Gallus gallus MAN2C1 Alpha-mannosidase

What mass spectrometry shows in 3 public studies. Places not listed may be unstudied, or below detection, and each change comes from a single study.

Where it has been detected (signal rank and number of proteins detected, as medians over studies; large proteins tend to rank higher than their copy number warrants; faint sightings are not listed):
• liver; no. 1600 of 5300 (1 study)
• brain; no. 4000 of 6300 (1 study)
• chondrogenic micromass culture; no. 4000 of 5900 (1 study)

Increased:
• chondrogenic micromass cultures from chicken embryonic limb bud chondroprogenitor cells | day 15 vs day 1 of chondrogenic culture | 2.6× (n=3)
• chondrogenic micromass cultures from chicken embryonic limb bud chondroprogenitor cells | day 6 vs day 1 of chondrogenic culture | 3.7× (n=3)